YP_874427.1 (cell division protein FtsH-like protein (chloroplast)) in Phaeodactylum tricornutum

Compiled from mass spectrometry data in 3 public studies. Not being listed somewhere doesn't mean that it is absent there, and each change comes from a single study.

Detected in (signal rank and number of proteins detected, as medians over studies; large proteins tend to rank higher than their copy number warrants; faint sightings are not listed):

* cultured cells (Phaeodactylum tricornutum with Rhodophyticola sp.)	#61 of 4600 (1 study)
* cultured cells (Phaeodactylum tricornutum with Marinobacter sp.)	#71 of 4300 (1 study)
* cultured cells	#98 of 3800 (3 studies, 67 to 300)

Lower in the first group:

* nitrogen starvation (no nitrate) vs nitrogen-rich medium, 7 days, in cultured Phaeodactylum tricornutum cells: 4.6x (n=3)